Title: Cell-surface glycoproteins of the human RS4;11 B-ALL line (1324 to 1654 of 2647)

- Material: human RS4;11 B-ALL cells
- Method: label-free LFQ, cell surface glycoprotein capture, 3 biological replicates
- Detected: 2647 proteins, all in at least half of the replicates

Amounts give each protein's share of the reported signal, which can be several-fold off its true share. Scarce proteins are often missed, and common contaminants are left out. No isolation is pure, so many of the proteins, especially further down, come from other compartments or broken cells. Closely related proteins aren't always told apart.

symbol	protein_name	share (ppm)	detected_in	known_location
ITGB3	Integrin beta-3	47	3/3	cell membrane and cell projection
CHCHD3	MICOS complex subunit MIC19	47	3/3	mitochondrion and cytoplasm
SUN1	SUN domain-containing protein 1	47	3/3	nucleus
RTN3	Reticulon-3	47	3/3	endoplasmic reticulum and Golgi
SF3A1	Splicing factor 3A subunit 1	47	3/3	nucleus
MFN2	Mitofusin-2	47	3/3	mitochondrion
RRBP1	Ribosome-binding protein 1	47	3/3	endoplasmic reticulum
RASAL3	RAS protein activator like-3	47	3/3	cytoplasm and cell cortex
HAX1	HCLS1-associated protein X-1	47	3/3	mitochondrion and endoplasmic reticulum
MTREX	Exosome RNA helicase MTR4	46	3/3	nucleus and nucleoplasm
DDX28	Probable ATP-dependent RNA helicase DDX28	46	3/3	nucleus and mitochondrion
MRPL49	Large ribosomal subunit protein mL49	46	3/3	mitochondrion
YTHDF2	YTH domain-containing family protein 2	46	3/3	cytoplasm and cytosol
FAM3C	Protein FAM3C	46	3/3	secreted and cytoplasmic vesicle
SLC19A2	Thiamine transporter 1	46	3/3	cell membrane
RIOX1	Ribosomal oxygenase 1	46	3/3	nucleus and nucleolus
KCNN4	Intermediate conductance calcium-activated potassium channel protein 4	46	3/3	cell membrane and cell projection
EIF2S2	Eukaryotic translation initiation factor 2 subunit 2	46	3/3	cytoplasm and cytosol
EIF2B4	Translation initiation factor eIF2B subunit delta	46	3/3	cytoplasm and cytosol
RPA1	Replication protein A 70 kDa DNA-binding subunit	46	3/3	nucleus and pml body
CDK5	Cyclin-dependent kinase 5	45	3/3	cytoplasm and nucleus
HSDL1	Inactive hydroxysteroid dehydrogenase-like protein 1	45	3/3	mitochondrion
ACOT7	Cytosolic acyl coenzyme A thioester hydrolase	45	3/3	cytoplasm and cytosol
NIBAN3	Protein Niban 3	45	3/3	
ARHGEF1	Rho guanine nucleotide exchange factor 1	45	3/3	cytoplasm and membrane
GPD2	Glycerol-3-phosphate dehydrogenase, mitochondrial	45	3/3	mitochondrion
PLXNA3	Plexin-A3	45	3/3	cell membrane
FEN1	Flap endonuclease 1	45	3/3	nucleus and nucleolus
CD82	CD82 antigen	45	3/3	cell membrane and cytoplasmic vesicle
ACAD10	Acyl-CoA dehydrogenase family member 10	45	2/3	
SMARCB1	SWI/SNF-related matrix-associated actin-dependent regulator of chromatin subfamily B member 1	45	3/3	nucleus
VLDLR	Very low-density lipoprotein receptor	45	3/3	cell membrane and membrane
MTPAP	Poly(A) RNA polymerase, mitochondrial	45	3/3	cytoplasm and mitochondrion
RAB1A	Ras-related protein Rab-1A	45	3/3	Golgi and endoplasmic reticulum
SFXN2	Sideroflexin-2	45	3/3	mitochondrion
CNBP	CCHC-type zinc finger nucleic acid binding protein	45	3/3	nucleus and cytoplasm
SAR1A	Small COPII coat GTPase SAR1A	45	3/3	endoplasmic reticulum and Golgi
ZNF207	BUB3-interacting and GLEBS motif-containing protein ZNF207	45	3/3	nucleus and chromosome
DCHS1	Protocadherin-16	45	3/3	cell membrane
RAB18	Ras-related protein Rab-18	45	3/3	endoplasmic reticulum and Golgi
MRPS23	Small ribosomal subunit protein mS23	44	3/3	mitochondrion
AP2B1	AP-2 complex subunit beta	44	3/3	cell membrane and membrane
EXOSC10	Exosome complex component 10	44	3/3	cytoplasm and nucleus
CHD1	Chromodomain-helicase-DNA-binding protein 1	44	3/3	nucleus and cytoplasm
CEPT1	Choline/ethanolaminephosphotransferase 1	44	3/3	endoplasmic reticulum and nucleus
DDX51	ATP-dependent RNA helicase DDX51	44	3/3	nucleus and nucleolus
MRPS15	Small ribosomal subunit protein uS15m	44	3/3	mitochondrion
TUBGCP3	Gamma-tubulin complex component 3	44	3/3	cytoplasm and cytoskeleton
GBA1	Lysosomal acid glucosylceramidase	44	3/3	lysosome
TRIP13	Pachytene checkpoint protein 2 homolog	44	3/3	
TELO2	Telomere length regulation protein TEL2 homolog	44	3/3	cytoplasm and membrane
STXBP3	Syntaxin-binding protein 3	44	3/3	cytoplasm and cytosol
COX7A2	Cytochrome c oxidase subunit 7A2, mitochondrial	44	2/3	mitochondrion
SACM1L	Phosphatidylinositol-3-phosphatase SAC1	44	3/3	endoplasmic reticulum and Golgi
RPS29	Small ribosomal subunit protein uS14	44	3/3	cytoplasm and cytosol
ZNF384	Zinc finger protein 384	43	3/3	nucleus
USO1	General vesicular transport factor p115	43	3/3	cytoplasm and cytosol
MRPS16	Small ribosomal subunit protein bS16m	43	3/3	mitochondrion
MSH2	DNA mismatch repair protein Msh2	43	3/3	nucleus and chromosome
FYTTD1	UAP56-interacting factor	43	3/3	nucleus and nucleoplasm
TMEM201	Transmembrane protein 201	43	3/3	nucleus and cytoplasm
HTRA3	Serine protease HTRA3	43	3/3	secreted
FANCI	Fanconi anemia group I protein	43	3/3	nucleus and cytoplasm
AIFM1	Apoptosis-inducing factor 1, mitochondrial	43	3/3	mitochondrion and cytoplasm
PSIP1	PC4 and SFRS1-interacting protein	43	3/3	nucleus
URB1	Nucleolar pre-ribosomal-associated protein 1	43	3/3	nucleus and nucleolus
TMEM97	Sigma intracellular receptor 2	43	3/3	rough endoplasmic reticulum membrane and nucleus
SNRPB2	U2 small nuclear ribonucleoprotein B''	43	3/3	nucleus
CBX5	Chromobox protein homolog 5	43	3/3	nucleus and chromosome
GRB2	Growth factor receptor-bound protein 2	43	3/3	nucleus and cytoplasm
ABCF1	ATP-binding cassette sub-family F member 1	43	3/3	cytoplasm and nucleus
UTP18	U3 small nucleolar RNA-associated protein 18 homolog	43	3/3	nucleus and nucleolus
TRABD	TraB domain-containing protein	43	3/3	
SLC25A15	Mitochondrial ornithine transporter 1	43	3/3	mitochondrion
TM9SF2	Transmembrane 9 superfamily member 2	43	3/3	endosome membrane and Golgi
MAP2K3	Dual specificity mitogen-activated protein kinase kinase 3	42	3/3	
YTHDC1	YTH domain-containing protein 1	42	3/3	nucleus
MRPL57	Large ribosomal subunit protein mL63	42	2/3	mitochondrion
MYO9B	Unconventional myosin-IXb	42	3/3	cytoplasm and cell cortex
HELLS	Lymphoid-specific helicase	42	3/3	nucleus
RHOT1	Mitochondrial Rho GTPase 1	42	3/3	mitochondrion
SYPL1	Synaptophysin-like protein 1	42	2/3	cytoplasmic vesicle membrane and melanosome
PFAS	Phosphoribosylformylglycinamidine synthase	42	3/3	cytoplasm
SLC1A3	Excitatory amino acid transporter 1	42	3/3	cell membrane
ARF6	ADP-ribosylation factor 6	42	3/3	cytoplasm and cytosol
VEZF1	Vascular endothelial zinc finger 1	42	3/3	nucleus
NSD2	Histone-lysine N-methyltransferase NSD2	42	3/3	nucleus and chromosome
ATXN2L	Ataxin-2-like protein	42	3/3	membrane and cytoplasm
WDR1	WD repeat-containing protein 1	42	3/3	cytoplasm and cytoskeleton
PSME2	Proteasome activator complex subunit 2	42	3/3	
MRPL41	Large ribosomal subunit protein mL41	42	3/3	mitochondrion
DCTN1	Dynactin subunit 1	41	3/3	cytoplasm and cytoskeleton
CWC22	Pre-mRNA-splicing factor CWC22 homolog	41	3/3	nucleus
TAP1	Antigen peptide transporter 1	41	3/3	endoplasmic reticulum
TOR1AIP1	Torsin-1A-interacting protein 1	41	3/3	nucleus
DCXR	L-xylulose reductase	41	3/3	membrane
STK39	STE20/SPS1-related proline-alanine-rich protein kinase	41	3/3	cytoplasm and nucleus
PROCR	Endothelial protein C receptor	41	3/3	membrane
CACYBP	Calcyclin-binding protein	41	3/3	nucleus and cytoplasm
CERS2	Ceramide synthase 2	41	3/3	endoplasmic reticulum
PPP6C	Serine/threonine-protein phosphatase 6 catalytic subunit	41	3/3	mitochondrion and cytoplasm
SRSF1	Serine/arginine-rich splicing factor 1	41	3/3	cytoplasm and nucleus
PSMD1	26S proteasome non-ATPase regulatory subunit 1	41	3/3	
EARS2	Nondiscriminating glutamyl-tRNA synthetase EARS2, mitochondrial	41	3/3	mitochondrion
COQ5	2-methoxy-6-polyprenyl-1,4-benzoquinol methylase, mitochondrial	41	3/3	mitochondrion
ELFN1	Protein ELFN1	41	3/3	membrane and cell projection
AK2	Adenylate kinase 2, mitochondrial	41	3/3	mitochondrion
EFR3A	Protein EFR3 homolog A	41	3/3	cell membrane and cytoplasm
MRPL28	Large ribosomal subunit protein bL28m	41	3/3	mitochondrion
CSNK2A3/CSNK2A1	Casein kinase II subunit alpha 3	41	3/3	
NOLC1	Nucleolar and coiled-body phosphoprotein 1	41	3/3	nucleus and nucleolus
HLA-E	HLA class I histocompatibility antigen, alpha chain E	40	3/3	cell membrane and Golgi
ATP2B1	Plasma membrane calcium-transporting ATPase 1	40	3/3	cell membrane and basolateral cell membrane
ARCN1	Coatomer subunit delta	40	3/3	cytoplasm and Golgi
PSME1	Proteasome activator complex subunit 1	40	3/3	
KCNQ5	Potassium voltage-gated channel subfamily KQT member 5	40	3/3	cell membrane
RHEB	GTP-binding protein Rheb	40	3/3	endomembrane system and lysosome
TSPAN15	Tetraspanin-15	40	3/3	cell membrane and late endosome membrane
PCYOX1L	Prenylcysteine oxidase 1-like	40	3/3	secreted
MEF2C	Myocyte-specific enhancer factor 2C	40	3/3	nucleus and cytoplasm
TRRAP	Transformation/transcription domain-associated protein	40	3/3	nucleus
ECI1	Enoyl-CoA delta isomerase 1, mitochondrial	40	3/3	mitochondrion
MYADM	Myeloid-associated differentiation marker	40	3/3	membrane
COIL	Coilin	40	3/3	nucleus and cajal body
LRFN1	Leucine-rich repeat and fibronectin type III domain-containing protein 1	40	3/3	membrane and synapse
CPSF7	Cleavage and polyadenylation specificity factor subunit 7	40	3/3	nucleus and cytoplasm
SLC11A2	Natural resistance-associated macrophage protein 2	40	3/3	early endosome membrane and apical cell membrane
TNFRSF10B	Tumor necrosis factor receptor superfamily member 10B	40	3/3	membrane
RELL1	RELT-like protein 1	40	3/3	cell membrane
HIBCH	3-hydroxyisobutyryl-CoA hydrolase, mitochondrial	40	2/3	mitochondrion
HMGB2	High mobility group protein B2	39	3/3	nucleus and chromosome
ACTR3	Actin-related protein 3	39	3/3	cytoplasm and cytoskeleton
DCBLD2	Discoidin, CUB and LCCL domain-containing protein 2	39	3/3	membrane
SNX2	Sorting nexin-2	39	3/3	early endosome membrane and cell projection
PNPT1	Polyribonucleotide nucleotidyltransferase 1, mitochondrial	39	3/3	cytoplasm and mitochondrion
FSCN1	Fascin	39	3/3	cytoplasm and cytosol
GEMIN4	Gem-associated protein 4	39	3/3	cytoplasm and nucleus
KPNA1	Importin subunit alpha-5	39	3/3	cytoplasm and nucleus
SRPRA	Signal recognition particle receptor subunit alpha	39	3/3	endoplasmic reticulum
ELAC2	Zinc phosphodiesterase ELAC protein 2	39	3/3	mitochondrion and nucleus
ITFG1	T-cell immunomodulatory protein	39	3/3	secreted and membrane
MAP1S	Microtubule-associated protein 1S	39	3/3	nucleus and cytoplasm
ACOT9	Acyl-coenzyme A thioesterase 9, mitochondrial	38	3/3	mitochondrion
ASCC3	Activating signal cointegrator 1 complex subunit 3	38	3/3	nucleus and cytoplasm
OSBPL8	Oxysterol-binding protein-related protein 8	38	3/3	endoplasmic reticulum and nucleus
U2AF2	Splicing factor U2AF 65 kDa subunit	38	3/3	nucleus
ATP8A1	Phospholipid-transporting ATPase IA	38	3/3	cytoplasmic vesicle and secretory vesicle
CEMIP2	Cell surface hyaluronidase CEMIP2	38	3/3	cell membrane
CRMP1	Dihydropyrimidinase-related protein 1	38	3/3	cytoplasm and cytoskeleton
RARS2	Probable arginine--tRNA ligase, mitochondrial	38	3/3	mitochondrion
NOL6	Nucleolar protein 6	38	3/3	nucleus and nucleolus
SP3	Transcription factor Sp3	38	3/3	nucleus and pml body
NUMB	Protein numb homolog	38	2/3	cell membrane and endosome membrane
CD93	Complement component C1q receptor	38	3/3	cell membrane
CYB5B	Cytochrome b5 type B	38	3/3	mitochondrion
AGPS	Alkyldihydroxyacetonephosphate synthase, peroxisomal	38	3/3	peroxisome
PSMD14	26S proteasome non-ATPase regulatory subunit 14	38	3/3	
DIS3	Exosome complex exonuclease RRP44	37	3/3	cytoplasm and nucleus
CLPTM1L	Lipid scramblase CLPTM1L	37	3/3	endoplasmic reticulum
HK2	Hexokinase-2	37	3/3	mitochondrion and cytoplasm
SF3A2	Splicing factor 3A subunit 2	37	3/3	nucleus
GRPEL1	GrpE protein homolog 1, mitochondrial	37	2/3	mitochondrion
DNPEP	Aspartyl aminopeptidase	37	3/3	cytoplasm
FLRT1	Leucine-rich repeat transmembrane protein FLRT1	37	3/3	cell membrane and endoplasmic reticulum
TGFBR1	TGF-beta receptor type-1	37	3/3	cell membrane and cell junction
PRKD2	Serine/threonine-protein kinase D2	37	3/3	cytoplasm and cell membrane
NDUFAB1	Acyl carrier protein, mitochondrial	37	3/3	mitochondrion
TRIP12	E3 ubiquitin-protein ligase TRIP12	37	3/3	nucleus and nucleoplasm
FABP5	Fatty acid-binding protein 5	37	2/3	cytoplasm and nucleus
INPP5D	Phosphatidylinositol 3,4,5-trisphosphate 5-phosphatase 1	37	3/3	cytoplasm and cell membrane
ELOVL5	Very long chain fatty acid elongase 5	37	3/3	endoplasmic reticulum and cell projection
OTUB1	Ubiquitin thioesterase OTUB1	37	3/3	cytoplasm
MMS19	MMS19 nucleotide excision repair protein homolog	36	3/3	nucleus and cytoplasm
KEAP1	Kelch-like ECH-associated protein 1	36	3/3	cytoplasm and nucleus
BPTF	Nucleosome-remodeling factor subunit BPTF	36	3/3	cytoplasm and nucleus
FUBP1	Far upstream element-binding protein 1	36	3/3	nucleus
MRPL58	Large ribosomal subunit protein mL62	36	3/3	mitochondrion
DOCK10	Dedicator of cytokinesis protein 10	36	3/3	nucleus and cytoplasm
RAC1	Ras-related C3 botulinum toxin substrate 1	36	3/3	cell membrane and melanosome
CBFB	Core-binding factor subunit beta	36	3/3	nucleus
TBRG4	FAST kinase domain-containing protein 4	36	3/3	mitochondrion
TMX3	Protein disulfide-isomerase TMX3	36	3/3	endoplasmic reticulum
DNAJA3	DnaJ homolog subfamily A member 3, mitochondrial	36	3/3	mitochondrion and cytoplasm
RECQL	ATP-dependent DNA helicase Q1	36	3/3	nucleus
SAP18	Histone deacetylase complex subunit SAP18	36	3/3	nucleus and cytoplasm
RNPS1	RNA-binding protein with serine-rich domain 1	36	3/3	nucleus and cytoplasm
VPS35	Vacuolar protein sorting-associated protein 35	36	3/3	cytoplasm and membrane
KPNA3	Importin subunit alpha-4	36	3/3	cytoplasm and nucleus
TP53BP1	TP53-binding protein 1	36	2/3	nucleus and chromosome
MDC1	Mediator of DNA damage checkpoint protein 1	36	3/3	nucleus and chromosome
URB2	Unhealthy ribosome biogenesis protein 2 homolog	36	3/3	nucleus and nucleolus
CD226	CD226 antigen	36	2/3	cell membrane
NAA15	N-alpha-acetyltransferase 15, NatA auxiliary subunit	36	3/3	cytoplasm and nucleus
MRPL2	Large ribosomal subunit protein uL2m	36	2/3	mitochondrion
ATP13A1	Endoplasmic reticulum transmembrane helix translocase	36	3/3	endoplasmic reticulum
ATRN	Attractin	36	3/3	cell membrane and secreted
ZC3H11A	Zinc finger CCCH domain-containing protein 11A	36	3/3	nucleus
IDI1	Isopentenyl-diphosphate Delta-isomerase 1	35	3/3	peroxisome
EFNB3	Ephrin-B3	35	3/3	membrane
PRCP	Lysosomal Pro-X carboxypeptidase	35	3/3	lysosome
NDUFS4	NADH dehydrogenase [ubiquinone] iron-sulfur protein 4, mitochondrial	35	3/3	mitochondrion
MAP1B	Microtubule-associated protein 1B	35	3/3	cytoplasm and cytoskeleton
VAPA	Vesicle-associated membrane protein-associated protein A	35	3/3	endoplasmic reticulum and cell membrane
UBAC2	Ubiquitin-associated domain-containing protein 2	35	3/3	endoplasmic reticulum
HIP1R	Huntingtin-interacting protein 1-related protein	35	3/3	cytoplasm and perinuclear region
NGLY1	Peptide-N(4)-(N-acetyl-beta-glucosaminyl)asparagine amidase	35	3/3	cytoplasm
THAP11	THAP domain-containing protein 11	35	3/3	nucleus and cytoplasm
EIF5B	Eukaryotic translation initiation factor 5B	35	3/3	cytoplasm
DNAJB6	DnaJ homolog subfamily B member 6	35	3/3	cytoplasm and perinuclear region
PIGT	GPI-anchor transamidase component PIGT	35	3/3	endoplasmic reticulum
GPM6A	Neuronal membrane glycoprotein M6-a	35	3/3	cell membrane and cell projection
TRAM1	Translocating chain-associated membrane protein 1	35	3/3	endoplasmic reticulum
IFNAR1	Interferon alpha/beta receptor 1	35	3/3	cell membrane and late endosome
STK26	Serine/threonine-protein kinase 26	35	3/3	cytoplasm and Golgi
MLEC	Malectin	35	3/3	endoplasmic reticulum
IKZF3	Zinc finger protein Aiolos	35	3/3	nucleus and cytoplasm
ERGIC2	Endoplasmic reticulum-Golgi intermediate compartment protein 2	35	3/3	endoplasmic reticulum and Golgi
LYAR	Cell growth-regulating nucleolar protein	35	3/3	nucleus and nucleolus
ACADM	Medium-chain specific acyl-CoA dehydrogenase, mitochondrial	35	3/3	mitochondrion
SLC7A11	Cystine/glutamate transporter	35	3/3	cell membrane and cell projection
PTPN2	Tyrosine-protein phosphatase non-receptor type 2	35	3/3	endoplasmic reticulum and nucleus
GATM	Glycine amidinotransferase, mitochondrial	34	3/3	mitochondrion and cytoplasm
S100A8	Protein S100-A8	34	3/3	secreted and cytoplasm
ACTL6A	Actin-like protein 6A	34	3/3	nucleus
CPSF3	Cleavage and polyadenylation specificity factor subunit 3	34	3/3	nucleus
NUP88	Nuclear pore complex protein Nup88	34	3/3	nucleus and nuclear pore complex
IL10RB	Interleukin-10 receptor subunit beta	34	3/3	membrane
YBX1	Y-box-binding protein 1	34	3/3	cytoplasm and nucleus
ARHGAP45	Rho GTPase-activating protein 45	34	3/3	cytoplasm and cell projection
TKT	Transketolase	34	3/3	
PTGES3	Prostaglandin E synthase 3	34	3/3	cytoplasm
ETHE1	Persulfide dioxygenase ETHE1, mitochondrial	34	3/3	cytoplasm and nucleus
ZNF24	Zinc finger protein 24	34	3/3	nucleus
CHTOP	Chromatin target of PRMT1 protein	34	3/3	nucleus and nucleolus
XAB2	Pre-mRNA-splicing factor SYF1	34	3/3	nucleus
SNRPF	Small nuclear ribonucleoprotein F	34	3/3	cytoplasm and cytosol
CPSF4	Cleavage and polyadenylation specificity factor subunit 4	33	3/3	nucleus
CRIP1	Cysteine-rich protein 1	33	3/3	
SCARF1	Scavenger receptor class F member 1	33	3/3	membrane
SART3	Spliceosome associated factor 3, U4/U6 recycling protein	33	3/3	nucleus and nucleoplasm
PDCD6	Programmed cell death protein 6	33	3/3	endoplasmic reticulum and cytoplasmic vesicle
SPCS2	Signal peptidase complex subunit 2	33	3/3	endoplasmic reticulum
ARL6IP4	ADP-ribosylation factor-like protein 6-interacting protein 4	33	3/3	nucleus and nucleolus
ENDOD1	Endonuclease domain-containing 1 protein	33	3/3	secreted
MRPL23	Large ribosomal subunit protein uL23m	33	3/3	mitochondrion
PALS2	Protein PALS2	33	3/3	membrane
ARGLU1	Arginine and glutamate-rich protein 1	33	3/3	nucleus and chromosome
PRPF31	U4/U6 small nuclear ribonucleoprotein Prp31	33	3/3	nucleus and cajal body
NDUFB5	NADH dehydrogenase [ubiquinone] 1 beta subcomplex subunit 5, mitochondrial	33	3/3	mitochondrion
UTP11	Probable U3 small nucleolar RNA-associated protein 11	33	3/3	nucleus and nucleolus
POLD3	DNA polymerase delta subunit 3	33	3/3	cytoplasm and nucleus
MRPS21	Small ribosomal subunit protein bS21m	33	3/3	mitochondrion
EIF4G2	Eukaryotic translation initiation factor 4 gamma 2	33	3/3	
DAZAP1	DAZ-associated protein 1	33	3/3	cytoplasm and nucleus
MGST3	Glutathione S-transferase 3, mitochondrial	33	3/3	mitochondrion
GPX1	Glutathione peroxidase 1	33	3/3	cytoplasm and mitochondrion
DNTTIP2	Deoxynucleotidyltransferase terminal-interacting protein 2	33	3/3	nucleus and nucleolus
SRRT	Serrate RNA effector molecule homolog	33	3/3	nucleus and nucleoplasm
NIP7	60S ribosome subunit biogenesis protein NIP7 homolog	33	3/3	nucleus and nucleolus
BRD4	Bromodomain-containing protein 4	32	3/3	nucleus and chromosome
LPAR2	Lysophosphatidic acid receptor 2	32	3/3	cell surface and cell membrane
CTNND1	Catenin delta-1	32	3/3	cell junction and adherens junction
F2RL3	Proteinase-activated receptor 4	32	3/3	cell membrane
PNO1	RNA-binding protein PNO1	32	3/3	nucleus and nucleolus
GNS	N-acetylglucosamine-6-sulfatase	32	3/3	lysosome
KCNA3	Potassium voltage-gated channel subfamily A member 3	32	3/3	cell membrane and cytoplasm
VAV3	Guanine nucleotide exchange factor VAV3	32	3/3	
PSMA5	Proteasome subunit alpha type-5	32	3/3	cytoplasm and nucleus
CUL4A	Cullin-4A	32	3/3	
PARK7	Parkinson disease protein 7	32	3/3	cell membrane and cytoplasm
MT-ND5	NADH-ubiquinone oxidoreductase chain 5	32	3/3	mitochondrion
PDLIM7	PDZ and LIM domain protein 7	32	3/3	cytoplasm and cytoskeleton
WDR33	pre-mRNA 3' end processing protein WDR33	32	3/3	nucleus
MGAT2	Alpha-1,6-mannosyl-glycoprotein 2-beta-N-acetylglucosaminyltransferase	32	3/3	Golgi
MCU	Calcium uniporter protein, mitochondrial	32	3/3	mitochondrion
PAF1	RNA polymerase II-associated factor 1 homolog	32	3/3	nucleus
PLIN2	Perilipin-2	32	3/3	membrane and lipid droplet
TTF2	Transcription termination factor 2	32	3/3	cytoplasm and nucleus
ACOX1	Peroxisomal acyl-coenzyme A oxidase 1	32	3/3	peroxisome
ARL8A	ADP-ribosylation factor-like protein 8A	32	3/3	late endosome membrane and lysosome
EFHD2	EF-hand domain-containing protein D2	31	3/3	membrane raft
MRPL10	Large ribosomal subunit protein uL10m	31	3/3	mitochondrion
SEPTIN7	Septin-7	31	3/3	cytoplasm and chromosome
DDX23	Probable ATP-dependent RNA helicase DDX23	31	3/3	nucleus and chromosome
SMU1	WD40 repeat-containing protein SMU1	31	3/3	cytoplasm and nucleus
RCC1	Regulator of chromosome condensation	31	3/3	nucleus and chromosome
CENPC	Centromere protein C	31	3/3	nucleus and chromosome
RBM4/RBM4B	RNA-binding protein 4	31	3/3	nucleus and nucleolus
UGDH	UDP-glucose 6-dehydrogenase	31	3/3	
SEC23IP	SEC23-interacting protein	31	3/3	cytoplasmic vesicle and copii-coated vesicle membrane
RIC8A	Chaperone Ric-8A	31	3/3	cytoplasm and cell cortex
ATP6V1H	V-type proton ATPase subunit H	31	3/3	cytoplasmic vesicle and clathrin-coated vesicle membrane
NBAS	NBAS subunit of NRZ tethering complex	31	3/3	cytoplasm and endoplasmic reticulum
ZMPSTE24	CAAX prenyl protease 1 homolog	30	3/3	endoplasmic reticulum and nucleus
TFB1M	Dimethyladenosine transferase 1, mitochondrial	30	3/3	mitochondrion
L2HGDH	L-2-hydroxyglutarate dehydrogenase, mitochondrial	30	3/3	mitochondrion
BAG2	BAG family molecular chaperone regulator 2	30	3/3	
PLD4	5'-3' exonuclease PLD4	30	3/3	endoplasmic reticulum and Golgi
SMARCAD1	SWI/SNF-related matrix-associated actin-dependent regulator of chromatin subfamily A containing DEAD/H box 1	30	3/3	nucleus and chromosome
TAPBP	Tapasin	30	3/3	endoplasmic reticulum
PRPF4	U4/U6 small nuclear ribonucleoprotein Prp4	30	3/3	nucleus
PLS3	Plastin-3	30	3/3	cytoplasm
POM121	Nuclear envelope pore membrane protein POM 121	30	3/3	nucleus and nuclear pore complex
NDUFB8	NADH dehydrogenase [ubiquinone] 1 beta subcomplex subunit 8, mitochondrial	30	3/3	mitochondrion
SDHB	Succinate dehydrogenase [ubiquinone] iron-sulfur subunit, mitochondrial	30	2/3	mitochondrion
NPM3	Nucleoplasmin-3	30	3/3	nucleus and nucleolus
USP10	Ubiquitin carboxyl-terminal hydrolase 10	30	3/3	cytoplasm and nucleus
ATP11A	Phospholipid-transporting ATPase IH	30	3/3	cell membrane and early endosome
MESD	LRP chaperone MESD	30	3/3	endoplasmic reticulum
GOLM2	Protein GOLM2	30	3/3	membrane
RPS6KA1	Ribosomal protein S6 kinase alpha-1	29	3/3	nucleus and cytoplasm
ZNF629	Zinc finger protein 629	29	3/3	nucleus
CPSF1	Cleavage and polyadenylation specificity factor subunit 1	29	3/3	nucleus and nucleoplasm
ARHGDIB	Rho GDP-dissociation inhibitor 2	29	3/3	cytoplasm and cytosol
VPS4A	Vacuolar protein sorting-associated protein 4A	29	3/3	late endosome membrane and midbody
CPSF6	Cleavage and polyadenylation specificity factor subunit 6	29	3/3	nucleus and nucleoplasm
CTR9	RNA polymerase-associated protein CTR9 homolog	29	3/3	nucleus
SLC45A4	Solute carrier family 45 member 4	29	3/3	membrane
FMNL1	Formin-like protein 1	29	3/3	cytoplasm and cell membrane
ZNF91	Zinc finger protein 91	29	3/3	nucleus
PHIP	PH-interacting protein	29	3/3	nucleus
RAP2C	Ras-related protein Rap-2c	29	3/3	cytoplasm and recycling endosome membrane
MRPL45	Large ribosomal subunit protein mL45	29	3/3	mitochondrion
KDM1A	Lysine-specific histone demethylase 1A	29	3/3	nucleus and chromosome
YWHAB	14-3-3 protein beta/alpha	29	3/3	cytoplasm and melanosome
RASGRP2	RAS guanyl-releasing protein 2	29	3/3	cytoplasm and cytosol
STAT1	Signal transducer and activator of transcription 1-alpha/beta	29	3/3	cytoplasm and nucleus
MCM3AP	Germinal-center associated nuclear protein	29	3/3	nucleus and nuclear pore complex
NARS2	Asparaginyl-tRNA synthetase	29	3/3	mitochondrion
MRPS25	Small ribosomal subunit protein mS25	29	3/3	mitochondrion
TBL3	Transducin beta-like protein 3	29	3/3	nucleus and nucleolus